Rpb8 – DNA-directed RNA polymerases I, II, and III subunit RPABC3 in Drosophila melanogaster

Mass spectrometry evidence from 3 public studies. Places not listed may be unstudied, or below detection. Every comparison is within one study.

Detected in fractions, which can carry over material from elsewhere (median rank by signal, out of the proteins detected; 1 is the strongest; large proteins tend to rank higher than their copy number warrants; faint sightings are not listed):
- L2-4 cells, chromatin | rank 440 of 3400 (1 study)
- Kc167 cells, nucleus | rank 510 of 3600 (1 study)
- L2-4 cells, cytoplasm | rank 540 of 3300 (1 study)
- L2-4 cells, membranes | rank 750 of 3900 (1 study)
- L2-4 cells, soluble nuclear extract | rank 1100 of 3800 (1 study)

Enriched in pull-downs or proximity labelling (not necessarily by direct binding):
- anti-RPII215 IP from UV-irradiated cells vs control IgG IP [immunoprecipitates from Drosophila melanogaster S2 cells]: 9.6× (n=6)